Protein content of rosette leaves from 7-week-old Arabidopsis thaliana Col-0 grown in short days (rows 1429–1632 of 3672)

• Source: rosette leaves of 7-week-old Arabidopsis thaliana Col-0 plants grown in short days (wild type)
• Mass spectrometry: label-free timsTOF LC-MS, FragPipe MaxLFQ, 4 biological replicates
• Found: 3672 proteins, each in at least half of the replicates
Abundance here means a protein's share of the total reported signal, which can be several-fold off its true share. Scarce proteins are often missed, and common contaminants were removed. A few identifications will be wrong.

Gene name	Protein name	Abundance (ppm)
At2g03980	GDSL esterase/lipase At2g03980	140
RPN1A	26S proteasome non-ATPase regulatory subunit 2 homolog A	140
PYRD	Riboflavin biosynthesis protein PYRD, chloroplastic	140
PAB2	Polyadenylate-binding protein 2	140
At4g28025	Uncharacterized protein At4g28025	140
At1g06650	1-aminocyclopropane-1-carboxylate oxidase homolog 3	140
CYP71B2	Cytochrome P450 71B2	140
At2g17340	Damage-control phosphatase At2g17340	140
NSP5	Thiohydroximate-O-sulfate sulfur/sulfate-lyase (nitrile-forming) NSP5	140
At2g31390	Probable fructokinase-1	140
FKBP15-1	Peptidyl-prolyl cis-trans isomerase FKBP15-1	140
At3g07470	DUF538 family protein	140
ARD3	Acireductone dioxygenase 3	140
EFTS	Elongation factor Ts, mitochondrial	140
CAP1	Cyclase-associated protein 1	140
At1g18070	T10F20.8 protein	140
RPS20B	Small ribosomal subunit protein uS10y	140
GLP4	Germin-like protein subfamily 2 member 1	140
DES1	Bifunctional cystathionine gamma-lyase/cysteine synthase	140
HSP90-1	Heat shock protein 90-1	140
UAP56a	homolog of human UAP56 a	140
At1g07040	2-oxoadipate dioxygenase/decarboxylase, chloroplastic	140
PAB4	Polyadenylate-binding protein 4	140
At3g43540	Initiation factor 4F subunit (DUF1350)	140
HBP5	haem-binding protein 5	140
At1g47710	Serpin-ZX	140
At5g03900	Uncharacterized protein At5g03900, chloroplastic	140
PUR2	Phosphoribosylamine--glycine ligase, chloroplastic	140
RPL32B	Large ribosomal subunit protein eL32y	140
CCaP1	Cytosolic calcium-binding protein 1	140
OSCA3.1	Hyperosmolality-gated Ca2+ permeable channel 3.1	140
RPS19A	Small ribosomal subunit protein eS19z	140
ETFA	Electron transfer flavoprotein subunit alpha, mitochondrial	140
RPL36C	Large ribosomal subunit protein eL36x	140
SUR1	S-alkyl-thiohydroximate lyase SUR1	140
CLC2	Clathrin light chain 2	140
RABH1B	Ras-related protein RABH1b	140
At2g05830	Methylthioribose-1-phosphate isomerase	140
At3g15090	AT3g15090/K15M2_24	140
SPS1	Sucrose-phosphate synthase 1	140
UPP	Uracil phosphoribosyltransferase, chloroplastic	140
At5g16450	Putative 4-hydroxy-4-methyl-2-oxoglutarate aldolase 2	140
RPL23A	Large ribosomal subunit protein uL14x/uL14z/uL14y	140
SSL4	Protein STRICTOSIDINE SYNTHASE-LIKE 4	140
At2g36145	Expressed protein	140
ILL4	IAA-amino acid hydrolase ILR1-like 4	140
At1g74260	Probable phosphoribosylformylglycinamidine synthase, chloroplastic/mitochondrial	140
GDPDL4	Glycerophosphodiester phosphodiesterase GDPDL4	140
At4g13360	3-hydroxyisobutyryl-CoA hydrolase-like protein 3, mitochondrial	140
NUDT3	Nudix hydrolase 3	140
BGAL1	Beta-galactosidase 1	140
AGAL1	Alpha-galactosidase 1	140
At2g33255	Haloacid dehalogenase-like hydrolase domain-containing protein At2g33255	140
PAE2	Proteasome subunit alpha type-5-B	140
VEP1	3-oxo-Delta(4,5)-steroid 5-beta-reductase	140
At5g47190	Large ribosomal subunit protein bL19cy	140
BHLH117	Transcription factor bHLH117	140
TUBB9	Tubulin beta-9 chain	140
HIR1	Hypersensitive-induced response protein 1	140
At4g34450	Coatomer subunit gamma	140
XBCP3	xylem bark cysteine peptidase 3	140
AAE7	Acetate/butyrate--CoA ligase AAE7, peroxisomal	140
RPS27B	Small ribosomal subunit protein eS27y	140
At5g48220	indole-3-glycerol-phosphate synthase	140
PAE11	Pectin acetylesterase 11	140
At3g02880	Probable inactive receptor kinase At3g02880	140
At2g45060	Alanine-tRNA ligase	140
At3g12260	NADH dehydrogenase [ubiquinone] 1 alpha subcomplex subunit 6	140
U2A'	U2 small nuclear ribonucleoprotein A'	140
DIR20	Dirigent protein 20	140
At3g48140	(thale cress) hypothetical protein	140
RNJ	Ribonuclease J	140
DHNAT1	1,4-dihydroxy-2-naphthoyl-CoA thioesterase 1	140
WCRKC1	Thioredoxin-like 3-1, chloroplastic	140
CCOAOMT1	Caffeoyl-CoA O-methyltransferase 1	140
At4g10000	Thioredoxin family protein	140
At1g12230	transaldolase	140
UCRY	Cytochrome b-c1 complex subunit 10, mitochondrial	140
DRT102	DNA damage-repair/toleration protein DRT102	130
CPN60B2	Chaperonin 60 subunit beta 2, chloroplastic	130
HEXO1	Beta-hexosaminidase 1	130
ANN2	Annexin D2	130
RANBP1C	Ran-binding protein 1 homolog c	130
At5g61510	Probable quinone oxidoreductase	130
ARC6	Protein ACCUMULATION AND REPLICATION OF CHLOROPLASTS 6, chloroplastic	130
At4g14100	Uncharacterized protein At4g14100	130
AAC2	ADP,ATP carrier protein 2, mitochondrial	130
RPT2A	26S proteasome regulatory subunit 4 homolog A	130
RPP1B	Large ribosomal subunit protein P1z	130
LYSA2	Diaminopimelate decarboxylase 2, chloroplastic	130
PPOX2	Protoporphyrinogen oxidase 2, chloroplastic/mitochondrial	130
HIPL1	HIPL1 protein	130
VSP1	Vegetative storage protein 1	130
At5g02940	Putative ion channel POLLUX-like 1	130
PUB26	U-box domain-containing protein 26	130
BAM3	Beta-amylase 3, chloroplastic	130
ACX4	Acyl-coenzyme A oxidase 4, peroxisomal	130
SUFE1	SufE-like protein 1, chloroplastic/mitochondrial	130
SLY1	SEC1 family transport protein SLY1	130
At2g44310	(thale cress) hypothetical protein	130
SFR2	Galactolipid galactosyltransferase SFR2, chloroplastic	130
APP2	Aminopeptidase P2	130
GATC	Glutamyl-tRNA(Gln) amidotransferase subunit C, chloroplastic/mitochondrial	130
XK2	Xylulose kinase 2	130
CHI	Endochitinase CHI	130
At2g44640	Expressed protein	130
At3g01850	Ribulose-phosphate 3-epimerase	130
At5g42570	Endoplasmic reticulum transmembrane protein	130
At3g17770	At3g17770	130
At5g39000	Putative receptor-like protein kinase At5g39000	130
SBT4.1	Subtilisin-like protease SBT4.1	130
PBE1	Proteasome subunit beta type-5-A	130
BCAT4	Methionine aminotransferase BCAT4	130
DEK4	DEK domain-containing chromatin-associated protein 4	130
AGLU1	alpha-glucosidase	130
STN8	Serine/threonine-protein kinase STN8, chloroplastic	130
PPD2	PsbP domain-containing protein 2, chloroplastic	130
GLPK	Glycerol kinase	130
FLA2	Fasciclin-like arabinogalactan protein 2	130
At2g30170	Probable protein phosphatase 2C 26	130
CAD9	Probable cinnamyl alcohol dehydrogenase 9	130
PRORP1	Proteinaceous RNase P 1, chloroplastic/mitochondrial	130
SYP22	Syntaxin-22	130
IVD	Isovaleryl-CoA dehydrogenase, mitochondrial	130
ATOZI1	Arabidopsis thaliana ozone-induced protein 1	130
UBC9	SUMO-conjugating enzyme UBC9	130
At1g09620	Leucine--tRNA ligase, cytoplasmic	130
HISN4	Imidazole glycerol phosphate synthase hisHF, chloroplastic	130
At3g51730	Pulmonary surfactant-associated protein B	130
RPS7A	Small ribosomal subunit protein eS7z	130
C1-FDX	mitochondrial complex I ferredoxin	130
At2g25830	Probable transcriptional regulatory protein At2g25830	130
At2g47970	NPL4-like protein 2	130
PNP1	Polyribonucleotide nucleotidyltransferase 1, chloroplastic	130
ACA11	Putative calcium-transporting ATPase 11, plasma membrane-type	130
RPS16A	Small ribosomal subunit protein uS9z	130
ZDS1	Zeta-carotene desaturase, chloroplastic/chromoplastic	130
At5g58090	Glucan endo-1,3-beta-glucosidase 6	130
At3g19010	Fe2OG dioxygenase domain-containing protein	130
At5g10160	3-hydroxyacyl-[acyl-carrier-protein] dehydratase	130
At1g67350	At1g67350	130
HMT-2	Homocysteine S-methyltransferase 2	130
GWD3	Phosphoglucan, water dikinase, chloroplastic	130
SOT16	Cytosolic sulfotransferase 16	130
ABCG36	ABC transporter G family member 36	130
SPR1	Protein SPIRAL1	130
At2g46540	At2g46540/F11C10.23	130
At3g04600	Tryptophan--tRNA ligase, cytoplasmic	130
VTE4	Tocopherol O-methyltransferase, chloroplastic	130
BXL7	Probable beta-D-xylosidase 7	130
SYP71	Syntaxin-71	130
PFK5	ATP-dependent 6-phosphofructokinase 5, chloroplastic	130
HPCA1	Leucine-rich repeat receptor protein kinase HPCA1	130
UGE1	Bifunctional UDP-glucose 4-epimerase and UDP-xylose 4-epimerase 1	130
ABC1K3	Protein ACTIVITY OF BC1 COMPLEX KINASE 3, chloroplastic	130
At1g50380	Prolyl endopeptidase	130
CHMP1B	ESCRT-related protein CHMP1B	130
NDB2	External alternative NAD(P)H-ubiquinone oxidoreductase B2, mitochondrial	130
IJ	Protein Iojap, chloroplastic	130
PDIL2-3	Protein disulfide-isomerase 2-3	130
DRT101	Phosphoacetylglucosamine mutase	130
CUTA	Protein CutA, chloroplastic	130
IAR4	Pyruvate dehydrogenase E1 component subunit alpha-2, mitochondrial	130
AXS1	UDP-D-apiose/UDP-D-xylose synthase 1	130
BCAT5	Branched-chain-amino-acid aminotransferase 5, chloroplastic	130
At2g24580	Probable sarcosine oxidase	130
SEC13A	Protein transport protein SEC13 homolog A	130
RPT3	26S proteasome regulatory subunit 6B homolog	130
VLN2	Villin-2	130
At2g01755	DUF7734 domain-containing protein	130
RPN3A	26S proteasome non-ATPase regulatory subunit 3 homolog A	130
FOLD4	Bifunctional protein FolD 4, chloroplastic	130
At3g14920	Peptide N-acetyl-beta-D-glucosaminyl asparaginase amidase A N-terminal domain-containing protein	130
FTSZ1	Cell division protein FtsZ homolog 1, chloroplastic	130
UBP14	Ubiquitin carboxyl-terminal hydrolase 14	130
CRWN1	Protein CROWDED NUCLEI 1	130
At5g23890	AT5G23890 protein	130
MORF9	Multiple organellar RNA editing factor 9, chloroplastic	130
YMF19	ATP synthase protein YMF19	130
SDH2-1	Succinate dehydrogenase [ubiquinone] iron-sulfur subunit 1, mitochondrial	130
HTR2	Histone H3.1	130
HGL1	heteroglycan glucosidase 1	120
THIC	Phosphomethylpyrimidine synthase, chloroplastic	120
LRX3	Leucine-rich repeat extensin-like protein 3	120
CML14	Probable calcium-binding protein CML14	120
At2g29320	Tropinone reductase homolog At2g29320	120
At3g16190	Probable inactive nicotinamidase At3g16190	120
At3g51510	(thale cress) hypothetical protein	120
TOM9-2	Mitochondrial import receptor subunit TOM9-2	120
HSP70-9	Heat shock 70 kDa protein 9, mitochondrial	120
HO1	Heme oxygenase 1, chloroplastic	120
RPN12A	26S proteasome non-ATPase regulatory subunit 8 homolog A	120
At2g04690	Pyridoxamine 5'-phosphate oxidase family protein	120
LPA2	Protein LPA2	120
RPL10A	Large ribosomal subunit protein uL16z	120
RPL10AA	Large ribosomal subunit protein uL1z	120
AT2S1	2S seed storage protein 1	120
PTAC17	plastid transcriptionally active 17	120
At3g60340	Palmitoyl-protein thioesterase 1	120
RPL31	Large ribosomal subunit protein bL31c	120
DHS2	Phospho-2-dehydro-3-deoxyheptonate aldolase 2, chloroplastic	120
NDC1	Alternative NAD(P)H-ubiquinone oxidoreductase C1, chloroplastic/mitochondrial	120
At4g05090	Putative 3'(2'),5'-bisphosphate nucleotidase, mitochondrial	120
CPFTSY	Cell division protein FtsY homolog, chloroplastic	120